Title: lectin-22C (Lectin-22C) in Drosophila melanogaster

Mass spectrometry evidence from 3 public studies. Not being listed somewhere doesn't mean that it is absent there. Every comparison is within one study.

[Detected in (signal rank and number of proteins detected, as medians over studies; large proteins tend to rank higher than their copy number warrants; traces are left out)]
- prepupa  no. 1200 of 6900 (1 study)
- larva  no. 2900 of 5100 (2 studies, 2500 to 3400)

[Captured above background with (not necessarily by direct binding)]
- Golgi Mgat2-TurboID vs cytosolic V5-TurboID [biotinylated proteins pulled down from larval hemolymph of Drosophila melanogaster expressing a biotin ligase in the fat body]: quantified only in Golgi Mgat2-TurboID (n=3)